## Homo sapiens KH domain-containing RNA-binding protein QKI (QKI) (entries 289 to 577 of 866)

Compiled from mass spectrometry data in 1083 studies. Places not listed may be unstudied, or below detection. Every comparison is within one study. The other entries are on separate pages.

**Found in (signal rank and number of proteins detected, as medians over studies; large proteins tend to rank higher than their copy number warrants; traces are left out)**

- DU145 cells	#1900 of 6200 (2 studies, 1700 to 2100)
- dermal lymphatic endothelial cells	#1700 of 4600 (1 study)
- astrocytes	#1500 of 4000 (3 studies, 1500 to 2000)
- perirhinal cortex	#1700 of 4900 (1 study)
- iPSC-derived myoblasts	#1900 of 5700 (1 study)
- CA1 region of hippocampus	#1800 of 5300 (1 study)
- peripheral blood leukocytes	#1600 of 4100 (1 study)
- Calu-3 cells	#2100 of 7400 (2 studies, 1900 to 2400)
- SIG-M5 cells	#1900 of 5800 (1 study)
- medulloblastoma	#2200 of 7700 (2 studies, 1800 to 2500)
- HaCaT cells	#2100 of 7500 (4 studies, 1600 to 3200)
- middle temporal gyrus	#1400 of 3200 (1 study)
- myoblasts	#1300 of 2700 (2 studies, 710 to 1800)
- HFFF-TERT fibroblasts	#2000 of 6900 (2 studies, 2000 to 2100)
- OMM2.5 cells	#1400 of 3400 (1 study)
- RPMI-8226 cells	#1900 of 6200 (2 studies, 1200 to 2700)
- medulla oblongata	#1300 of 2900 (1 study)
- HFFF-TERT fibroblasts (Homo sapiens with Vaccinia virus)	#2100 of 6900 (2 studies)
- H226 cells	#1400 of 3100 (1 study)
- LP-1 cells	#2200 of 8100 (1 study)
- valve interstitial cells	#2200 of 7600 (1 study)
- OE33 cells	#1800 of 5500 (1 study)
- placental villi	#1400 of 3200 (1 study)
- cerebral cortex	#1900 of 5500 (5 studies, 1200 to 2300)
- breast cell lines	#1200 of 2300 (1 study)
- sensorimotor cortex	#1400 of 3200 (1 study)
- PANC-1 and stellate cell co-culture	#1200 of 2200 (1 study)
- left ventricle	#1800 of 5000 (5 studies, 1500 to 2200)
- adipocytes	#1600 of 3700 (2 studies, 1300 to 1800)
- HT-1080 cells	#2100 of 6600 (4 studies, 1800 to 2500)
- HGEK-16 gingival keratinocytes (Homo sapiens with Aggregatibacter aphrophilus with Aggregatibacter actinomycetemcomitans)	#1500 of 3300 (1 study)
- SKM-1 cells	#2000 of 6000 (1 study)
- MCF7 and T47D cells	#2200 of 7400 (1 study)
- Caco-2 cells (Homo sapiens with Severe acute respiratory syndrome coronavirus 2)	#2000 of 6100 (2 studies, 1900 to 2100)
- aortic valve	#1600 of 3800 (1 study)
- skin	#1800 of 4700 (5 studies, 1400 to 2800)
- fibroblastic foci	#1300 of 2700 (1 study)
- OCI-AML3 cells	#1700 of 4300 (3 studies, 1100 to 1900)
- lung alveoli	#1100 of 1700 (1 study)
- oral squamous cell carcinoma	#1800 of 4600 (1 study)
- OVCAR-8 cells	#2100 of 6300 (2 studies, 1900 to 2200)
- monocytes (Homo sapiens with Zika virus)	#1400 of 2800 (1 study)
- MDA-MB-231 cells	#1800 of 4900 (31 studies, middle half 1400 to 2400)
- myotubes	#1300 of 2500 (3 studies, 610 to 1400)
- OVCAR-3 cells	#2400 of 8700 (2 studies, 2000 to 2900)
- LN-18 cells	#1200 of 2300 (1 study)
- ECRF24 cells	#1500 of 3300 (1 study)
- circulating osteoprogenitor cells	#1400 of 2900 (1 study)
- NLF cells	#1600 of 3600 (1 study)
- synovial membrane	#2200 of 7000 (1 study)
- NCI-H1568 cells	#2200 of 7200 (1 study)
- 293T cells	#1900 of 5400 (2 studies, 1600 to 2300)
- PLB-985 cells	#2000 of 5900 (1 study)
- A549 cells	#2100 of 6500 (23 studies, middle half 1900 to 2900)
- HGEK-16 gingival keratinocytes	#1500 of 3100 (1 study)
- Huh7 cells (Homo sapiens with Severe acute respiratory syndrome coronavirus 2)	#2000 of 5900 (2 studies, 1500 to 2600)
- brown adipocytes	#1500 of 3100 (1 study)
- CD4+CCR6+ T cells	#1900 of 5000 (1 study)
- Hs 578T cells	#2000 of 5600 (2 studies, 1600 to 2400)
- Mast97 cells	#2500 of 8700 (1 study)
- naive pluripotent stem cells	#1800 of 4300 (1 study)
- cultured adipocytes	#2100 of 6000 (1 study)
- UT-7 cells	#2100 of 5900 (1 study)
- coronary artery smooth muscle cells	#1600 of 3600 (2 studies, 1200 to 2000)
- 293T cells (Homo sapiens with Severe acute respiratory syndrome coronavirus 2)	#2300 of 7600 (1 study)
- Huh-7 Lunet cells	#1400 of 2700 (1 study)
- SH-SY5Y cells	#2300 of 7500 (12 studies, middle half 1900 to 3300)
- iPSC-derived midbrain progenitor cells	#2200 of 6700 (1 study)
- adipose-derived stem cells	#1500 of 3100 (1 study)
- A549 cells (Homo sapiens with Influenza A virus)	#2300 of 7100 (4 studies, 2000 to 2800)
- JJN-3 cells	#2500 of 8400 (1 study)
- KG-1 cells	#2100 of 6000 (1 study)
- chronic lymphocytic leukemia cells	#1700 of 4000 (2 studies, 1500 to 2000)
- HMy2.C1R cells	#2400 of 7700 (1 study)
- cancer cell lines	#2300 of 6900 (2 studies, 1900 to 2700)
- glioblastoma primary cells	#1500 of 3200 (1 study)
- HGEK-16 gingival keratinocytes (Homo sapiens with Aggregatibacter aphrophilus)	#1600 of 3300 (1 study)
- gingival fibroblasts (Homo sapiens with Human alphaherpesvirus 1)	#2000 of 5200 (1 study)
- GAMG cells	#2300 of 7000 (2 studies, 2200 to 2400)
- ME-1 cells	#2100 of 5800 (1 study)
- iPSC-derived retinal pigment epithelium	#2400 of 7600 (1 study)
- H441 cells	#2400 of 7700 (2 studies, 2300 to 2600)
- PNT1A cells	#2000 of 5300 (1 study)
- BE(2)-C cells	#2000 of 5400 (2 studies, 2000 to 2100)
- RH36 cells	#1800 of 4300 (1 study)
- SUIT-2 cells	#1300 of 2100 (1 study)
- LNCaP-abl cells	#1200 of 1900 (1 study)
- kidney tubular epithelial cells	#2700 of 9200 (1 study)
- lymphoma cell lines	#2700 of 9100 (1 study)
- TIG-3 cells	#2300 of 6700 (1 study)
- SCC-25 cells	#1600 of 3300 (1 study)
- NB1 cells	#2500 of 8300 (2 studies, 1600 to 3400)
- Ewing sarcoma cells	#2400 of 7300 (1 study)
- iPS cells	#1700 of 3800 (4 studies, 1300 to 2100)
- heart left ventricle	#2100 of 5500 (3 studies, 1400 to 2600)
- stem cell-derived cardiomyocyte aggregates	#1800 of 4000 (1 study)
- HLE-B3 cells	#1900 of 4600 (1 study)
- breast tumor	#1900 of 4700 (4 studies, 980 to 2800)
- dorsolateral prefrontal cortex	#1500 of 2800 (1 study)
- PL-21 cells	#2100 of 5700 (1 study)
- HFFF-TERT fibroblasts (Homo sapiens with human cytomegalovirus)	#2100 of 5800 (1 study)
- medulloblastoma tumor	#2600 of 8300 (1 study)
- occipital cortex	#1700 of 3800 (1 study)
- MIA PaCa-2 cells	#2100 of 5600 (10 studies, middle half 1600 to 2500)
- retinal pigment epithelium	#2400 of 7100 (1 study)
- mammary epithelial and breast cancer cell lines	#1900 of 4300 (1 study)
- AMO-1 cells	#1800 of 3900 (2 studies, 1200 to 2400)
- vertebra bone marrow	#2100 of 5400 (1 study)
- right atrium	#2100 of 5200 (2 studies, 1800 to 2300)
- MM.1S cells	#2400 of 6800 (5 studies, 1900 to 3700)
- cervical squamous cell carcinoma cells	#2300 of 6300 (1 study)
- HFF-1 cells (Homo sapiens with Monkeypox virus)	#1600 of 3000 (1 study)
- MRC-5 cells	#2000 of 4700 (2 studies, 1100 to 2800)
- CD34+ bone marrow cells	#1800 of 4100 (1 study)
- ChiPS4 cells	#1800 of 3900 (1 study)
- bone marrow mesenchymal stem cells	#2100 of 5500 (2 studies, 1200 to 3100)
- glioma stem cells	#2400 of 7000 (3 studies, 910 to 2500)
- foreskin fibroblasts	#2500 of 7200 (1 study)
- acute myeloid leukemia cells	#1900 of 4300 (1 study)
- Calu-3 cells (Homo sapiens with Severe acute respiratory syndrome coronavirus 2)	#2500 of 7400 (3 studies, 2100 to 2500)
- mature monocyte-derived dendritic cells (Homo sapiens with human herpesvirus 1)	#1800 of 3800 (1 study)
- UMRC-2 cells	#1400 of 2400 (1 study)
- HGEK-16 gingival keratinocytes (Homo sapiens with Aggregatibacter actinomycetemcomitans)	#1700 of 3300 (1 study)
- renal proximal tubular epithelial cells (Homo sapiens with BK polyomavirus)	#2500 of 7500 (1 study)
- mature monocyte-derived dendritic cells (Homo sapiens with human herpesvirus 2)	#1800 of 3800 (1 study)
- epithelium overlying fibroblastic foci	#1500 of 2500 (1 study)
- placenta	#1500 of 2500 (1 study)
- OMM2.3 cells	#1700 of 3300 (1 study)
- CD4+ T cells	#2600 of 7700 (2 studies)
- N/TERT keratinocytes	#2000 of 4700 (1 study)
- HFF-1 cells (Homo sapiens with Human betaherpesvirus 5)	#2100 of 5100 (1 study)
- 22Rv1 cells	#2100 of 5000 (6 studies, 880 to 4300)
- ALL-SIL cells	#1700 of 3300 (1 study)
- lung	#1700 of 3400 (7 studies, 140 to 3100)
- IGROV1 cells	#2100 of 5200 (1 study)
- A549 cells (Homo sapiens with Human adenovirus C serotype 5)	#2200 of 5600 (1 study)
- cultured breast cell line	#2500 of 6900 (1 study)
- low-density neutrophils	#1700 of 3100 (1 study)
- Huh7 cells (Homo sapiens with SARS coronavirus)	#2400 of 6500 (1 study)
- U937 cells	#2300 of 5800 (5 studies, 1300 to 2800)
- OCI cells	#1600 of 2900 (1 study)
- renal proximal tubular epithelial cells	#2600 of 7500 (1 study)
- tumor	#2400 of 6200 (1 study)
- pleura	#2300 of 5500 (1 study)
- imBMEP-A cells	#1800 of 3500 (1 study)
- breast	#2500 of 6600 (2 studies, 2300 to 2600)
- myocardium	#1600 of 2800 (1 study)
- RPE1 cells	#1900 of 3800 (4 studies, 960 to 2100)
- ACHN cells	#1800 of 3400 (1 study)
- Jurkat cells	#2600 of 7100 (10 studies, middle half 2100 to 3200)
- monocyte-derived mature dendritic cells	#1900 of 3900 (1 study)
- A-498 cells	#2700 of 7400 (1 study)
- bladder cancer cell lines	#2200 of 4900 (1 study)
- naive T cells	#2300 of 5400 (1 study)
- THP-1 cells (Homo sapiens with Semliki Forest virus)	#2200 of 4900 (1 study)
- stem cell-derived islets	#2100 of 4700 (1 study)
- kidney	#1800 of 3400 (4 studies, 1700 to 4300)
- monocyte-derived mature dendritic cells (Homo sapiens with Human alphaherpesvirus 2)	#2000 of 3900 (1 study)
- 92-1 cells	#1700 of 2900 (1 study)
- A549-hACE2 cells	#2600 of 6700 (1 study)
- luminal progenitor cells	#2400 of 5800 (1 study)
- keratinocytes	#2000 of 4200 (4 studies, 1900 to 2600)
- bone marrow mesenchymal progenitor cells	#1800 of 3500 (1 study)
- HPB-ALL cells	#1800 of 3200 (1 study)
- skeletal muscle	#2000 of 4200 (5 studies, 1500 to 2800)
- cartilage chondrocytes	#1800 of 3100 (1 study)
- Huh7 cells (Homo sapiens with MERS coronavirus)	#2600 of 6900 (1 study)
- A549 cells (Homo sapiens with Severe acute respiratory syndrome coronavirus 2)	#2400 of 6000 (2 studies, 1500 to 3400)
- iPSC-derived dopaminergic neurons	#3000 of 8800 (1 study)
- neutrophils	#1800 of 3200 (3 studies, 850 to 2000)
- SK-N-BE(2) cells	#2600 of 6600 (2 studies, 2000 to 3100)
- anterior lens capsule	#2300 of 5500 (1 study)
- monocyte-derived mature dendritic cells (Homo sapiens with Human alphaherpesvirus 1)	#2000 of 3900 (1 study)
- blood neutrophils	#2000 of 3900 (6 studies, 1200 to 2700)
- temporal lobe	#2000 of 3800 (1 study)
- lung tumor	#2200 of 4700 (5 studies, 1700 to 2500)
- premotor cortex	#1900 of 3700 (1 study)
- mammary xenograft tumor (Homo sapiens with Mus musculus)	#2900 of 8100 (1 study)
- induced neurons	#2400 of 5900 (3 studies, 2100 to 3100)
- colorectal tumor	#3200 of 10000 (1 study)
- A549-hACE2 cells (Homo sapiens with Severe acute respiratory syndrome coronavirus 2)	#2600 of 6700 (1 study)
- pancreatic duct-like organoids	#2300 of 5200 (2 studies, 2100 to 2500)
- olfactory bulb	#1800 of 3000 (2 studies, 1200 to 2300)
- LM2 cells	#2800 of 7400 (1 study)
- brainstem	#2100 of 4000 (1 study)
- pluripotent stem cell-derived neurons	#2100 of 4100 (1 study)
- proximal tubular epithelial cells	#2600 of 6400 (1 study)
- HPNE cells	#2300 of 4900 (1 study)
- WM-266-4 cells	#1600 of 2500 (1 study)
- nasal mucosa	#2100 of 4000 (1 study)
- HFFF2 cells	#2700 of 6700 (1 study)
- cerebellum	#2000 of 3800 (3 studies, 1800 to 2500)
- skeletal muscle myotubes	#2000 of 3600 (1 study)
- NALM-6 cells	#3000 of 8100 (1 study)
- prostate cancer cells	#3000 of 8400 (2 studies, 2900 to 3100)
- RD cells (Homo sapiens with Enterovirus A71)	#1700 of 2600 (1 study)
- PSN1 cells	#3100 of 8900 (1 study)
- OVSAHO cells	#2300 of 5000 (1 study)
- CCRF-CEM cells	#2000 of 3600 (1 study)
- myoblasts (Homo sapiens with Zika virus)	#1900 of 3300 (1 study)
- pancreatic cancer cells	#2600 of 6300 (3 studies, 1300 to 3000)
- parietal cortex	#2000 of 3700 (1 study)
- SK-HEP-1 cells	#2000 of 3600 (1 study)
- midbrain organoids	#2600 of 6300 (1 study)
- MOLT-4 cells	#2500 of 5600 (2 studies, 2400 to 2600)
- RMG-1 cells	#1700 of 2500 (1 study)
- ACH-3P cells	#1700 of 2600 (1 study)
- Ewing sarcoma xenograft tumors (Homo sapiens with Mus musculus)	#2500 of 5600 (1 study)
- T-ALL cells	#2900 of 7500 (1 study)
- liver metastasis	#2800 of 7000 (1 study)
- SCC13 cells	#2200 of 4400 (1 study)
- memory T cells	#2500 of 5500 (1 study)
- AsPC-1 cells	#2800 of 6700 (1 study)
- WPMY-1 cells	#1900 of 3100 (1 study)
- Ishikawa cells	#2500 of 5400 (2 studies, 1400 to 3600)
- SK-N-SH cells	#2000 of 3300 (1 study)
- cardiac fibroblasts	#2100 of 3900 (1 study)
- Ramos cells	#2800 of 6600 (3 studies, 2000 to 2900)
- 451Lu cells	#2100 of 4000 (1 study)
- amniotic fluid cells	#1800 of 2700 (1 study)
- muscle-tendon tissue	#1900 of 3000 (1 study)
- right atrial appendage	#2200 of 3900 (1 study)
- TEX cells	#2800 of 6800 (1 study)
- giant cell tumor of bone cells	#2900 of 7000 (1 study)
- HSC-6 cells	#2000 of 3200 (1 study)
- interventricular septum	#2600 of 5400 (1 study)
- sputum	#1800 of 2600 (1 study)
- liver	#2400 of 4900 (13 studies, middle half 2200 to 3000)
- JSQ-3 cells	#2000 of 3300 (1 study)
- fibroblasts (Homo sapiens with Murine respirovirus)	#3000 of 7300 (1 study)
- left atrium	#2500 of 5300 (1 study)
- BT-474 cells	#2600 of 5600 (3 studies, 2200 to 3200)
- SQ20B cells	#2000 of 3200 (1 study)
- A549 cells (Homo sapiens with Influenza B virus)	#2600 of 5300 (1 study)
- primary hepatocytes	#2600 of 5400 (2 studies, 2500 to 2700)
- MCF-7 cells	#3000 of 7200 (13 studies, middle half 2500 to 4000)
- low-grade serous ovarian carcinoma cell lines	#2600 of 5500 (1 study)
- kidney tubules	#2500 of 5000 (1 study)
- CuFi-5 cells	#2100 of 3700 (1 study)
- macrophages	#2200 of 3900 (1 study)
- HEK293T cells (Homo sapiens with Severe acute respiratory syndrome coronavirus 2)	#2600 of 5200 (1 study)
- bone marrow stromal stem cells	#2200 of 3700 (1 study)
- HepAD38 cells	#2400 of 4400 (1 study)
- SD-1 cells	#2700 of 5700 (1 study)
- Burkitt lymphoma tumor	#2500 of 4900 (1 study)
- A549-ACE2 cells	#2700 of 5700 (3 studies, 1400 to 3600)
- LM3 cells	#2600 of 5300 (1 study)
- MFM223 and MDA-MB-231 cells	#3000 of 6900 (1 study)
- dentate gyrus	#2500 of 4900 (1 study)
- ABC-1 cells	#2100 of 3300 (1 study)
- HFFF-TERT fibroblasts (Homo sapiens with Human betaherpesvirus 5)	#3000 of 7000 (2 studies, 1900 to 4200)
- osteosarcoma cells	#3100 of 7100 (1 study)
- 2102Ep cells	#2100 of 3200 (1 study)
- SK-N-SH cells (Homo sapiens with West Nile virus)	#2100 of 3200 (1 study)
- PEO1 cells	#2900 of 6300 (1 study)
- skin mast cells	#2000 of 2900 (1 study)
- hepatocytes	#2600 of 5100 (3 studies, 2200 to 2600)
- NCI-H929 cells	#3400 of 8500 (1 study)
- SW1990 cells	#3100 of 7000 (1 study)
- OV231 cells	#3100 of 7200 (1 study)
- IMR-90 cells	#3200 of 7500 (1 study)
- SK-N-SH cells (Homo sapiens with Japanese encephalitis virus)	#2100 of 3200 (1 study)
- conventional CD4+ T cells	#2000 of 3000 (1 study)
- OKF6/TERT1 cells	#2400 of 4100 (1 study)
- A549-ACE2 cells (Homo sapiens with Severe acute respiratory syndrome coronavirus 2)	#2800 of 5700 (3 studies, 1400 to 3600)
- CD8+ CAR-T cells	#3000 of 6400 (1 study)
- JeKo-1 cells	#2800 of 5500 (1 study)
- MRC-5 cells (Homo sapiens with Simian adenovirus Y25 with Severe acute respiratory syndrome coronavirus 2)	#2900 of 5900 (1 study)
- EBC-1 cells	#2600 of 5000 (2 studies, 1800 to 3500)
- blastocyst	#2900 of 5800 (1 study)
- PEER cells	#2200 of 3400 (1 study)
- T cells	#2600 of 4800 (4 studies, 2100 to 3500)
- carotid atherosclerotic plaque	#2500 of 4400 (1 study)
- pheochromocytoma cells	#2300 of 3600 (1 study)
- A549-ACE2 cells (Homo sapiens with Severe acute respiratory syndrome-related coronavirus)	#2800 of 5700 (1 study)
- pancreatic tumor	#3400 of 8200 (2 studies, 3200 to 3600)
- kidney tubulointerstitium	#3100 of 6800 (1 study)
- colon submucosa/wall	#2100 of 3000 (1 study)
- OE19 cells	#2200 of 3200 (1 study)
- MAST109 cells	#3600 of 8700 (1 study)
- A673 cells	#3000 of 5900 (2 studies, 2200 to 3900)
- Merkel cell carcinoma xenograft tumor (Homo sapiens with Mus musculus)	#4000 of 11000 (1 study)
- IMR-32 cells	#2200 of 3200 (1 study)
- stratum corneum	#2300 of 3500 (1 study)
- iPSC-derived neurons	#3200 of 6800 (4 studies, 1000 to 3900)
- HBEC3-KT cells	#2700 of 4600 (1 study)
- bone marrow plasma cells	#3000 of 5900 (1 study)
- EGI-1 cells	#3000 of 5800 (1 study)
- A549 cells (Homo sapiens with Simian adenovirus Y25 with Severe acute respiratory syndrome coronavirus 2)	#3200 of 6400 (1 study)